fadI (3-ketoacyl-CoA thiolase FadI), Escherichia coli

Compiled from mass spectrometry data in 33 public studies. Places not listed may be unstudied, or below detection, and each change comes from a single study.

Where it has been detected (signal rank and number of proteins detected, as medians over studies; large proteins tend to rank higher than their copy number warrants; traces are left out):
bdelloplasts (Escherichia coli with Bdellovibrio bacteriovorus) — #430 of 670 (1 study)
cultured cells (Escherichia coli with Piromyces finnis) — #820 of 1600 (1 study)
biofilm — #940 of 2100 (2 studies, 860 to 1000)
cultured cells — #1100 of 2000 (22 studies, middle half 840 to 1300)
cultured cells (Escherichia coli with Escherichia virus T7) — #1400 of 2700 (1 study)

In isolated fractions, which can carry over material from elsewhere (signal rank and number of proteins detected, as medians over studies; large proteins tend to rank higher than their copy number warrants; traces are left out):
cultured cells, membrane vesicles, gradient fraction 4 — #320 of 2000 (1 study)
cultured cells, membrane vesicles, gradient fraction 2 — #200 of 760 (1 study)
cultured cells, membrane vesicles, gradient fraction 3 — #320 of 1600 (1 study)
cultured cells, membrane vesicles, gradient fraction 5 — #360 of 2000 (1 study)
cultured cells, membrane vesicles, gradient fraction 6 — #460 of 2000 (1 study)
cultured cells, membranes — #500 of 2000 (1 study)

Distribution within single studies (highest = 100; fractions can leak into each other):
fractions of cultured cells: membrane vesicles, gradient fraction 4 100, membrane vesicles, gradient fraction 3 86, membrane vesicles, gradient fraction 5 79, membrane vesicles, gradient fraction 2 69, down to membrane vesicles 26

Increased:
dnaKJ deletion vs wild type [Escherichia coli MG1655 cells grown in LB]: 2.3× (n=2)
dnaKJ and lon deletion vs wild type [Escherichia coli MG1655 cells grown in LB]: 2.1× (n=2)
ssrA deletion vs wild type, mid-log in LB [Escherichia coli BW25113 cultures]: 1.6× (n=3)
editing-deficient IleRS vs wild-type IleRS, both with clpB deletion and valine added [Escherichia coli K-12 cells]: 1.7× (n=4)
editing-deficient IleRS vs wild-type IleRS, both with clpB deletion and norvaline added [Escherichia coli K-12 cells]: 1.5× (n=4)
periplasmic hGH production (DsbA signal peptide) vs empty vector [Escherichia coli W3110 Δrha cells carrying a rhamnose-inducible expression vector, grown in LB]: 2.2× (n=3)
periplasmic hGH production (Hbp signal peptide) vs empty vector [Escherichia coli W3110 Δrha cells carrying a rhamnose-inducible expression vector, grown in LB]: 1.7× (n=3)
periplasmic hGH production (OmpA signal peptide) vs empty vector [Escherichia coli W3110 Δrha cells carrying a rhamnose-inducible expression vector, grown in LB]: 2.5× (n=3)
periplasmic hGH production (PhoA signal peptide) vs empty vector [Escherichia coli W3110 Δrha cells carrying a rhamnose-inducible expression vector, grown in LB]: 2.1× (n=3)
carbon starvation (4 h in M9 salts without carbon) vs exponential growth in LB [Escherichia coli K-12 cultures grown in LB]: 3.5× (n=2)
sdsR deletion vs wild type [Escherichia coli K-12 MG1655 cells grown in Gutnick minimal medium and nitrogen-starved for 24 h]: 1.5× (n=3)
K4M* strain vs K4e parental strain, during mevalonate production [engineered formatotrophic Escherichia coli K4 strains carrying the mevalonate pathway plasmid]: 2.2× (n=4)
evolved K4Me2 vs K4e parental strain, during mevalonate production [engineered formatotrophic Escherichia coli K4 strains carrying the mevalonate pathway plasmid]: 2.8× (n=4)
evolved K4Me1 vs K4e parental strain [engineered formatotrophic Escherichia coli K4 strains]: 4.1× (n=3)
evolved K4Me2 vs K4e parental strain [engineered formatotrophic Escherichia coli K4 strains]: 5.9× (n=3)

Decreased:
hfq deletion vs wild type [Escherichia coli K-12 MG1655 cells grown in Gutnick minimal medium and nitrogen-starved for 24 h]: 1.3× (n=3)
reduced CM-AMP1 (sub-lethal) vs untreated [Escherichia coli K-12 cultures]: 19× (n=5)
nitroxoline-resistant mutant M1 vs wild type [Escherichia coli ATCC 25922 grown to early stationary phase in Mueller-Hinton broth]: 2.2× (n=4)
nitroxoline-resistant mutant M7 vs wild type [Escherichia coli ATCC 25922 grown to early stationary phase in Mueller-Hinton broth]: 1.6× (n=4)
lon E240K suppressor vs rnpA49 parent, both at 30 C [Escherichia coli K-12 MG1655 cultures]: 1.7× (n=2)
lon E240K suppressor vs rnpA49 parent, both at 40 C [Escherichia coli K-12 MG1655 cultures]: 1.7× (n=2)

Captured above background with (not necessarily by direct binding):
phosphohistidine analog probe pull-down vs methyl control probe pull-down [photoaffinity probe streptavidin pull-downs from Escherichia coli K-12 lysate]: quantified only in pHis analog probe (n=3)
Resc4 pull-down vs column without bait [soluble lysate of Escherichia coli on Ni-NTA columns]: 14× (n=2)